## MGAL_10B040287 phosphoglycerate mutase (2,3-diphosphoglycerate-dependent) in Mytilus galloprovincialis

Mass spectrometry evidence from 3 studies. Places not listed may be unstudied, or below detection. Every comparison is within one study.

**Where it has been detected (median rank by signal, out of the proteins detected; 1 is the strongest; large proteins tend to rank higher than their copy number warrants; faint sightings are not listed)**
• hemocytes: rank 160 of 1100 (1 study)
• gill: rank 540 of 3600 (1 study)
• oocytes: rank 1400 of 2700 (1 study)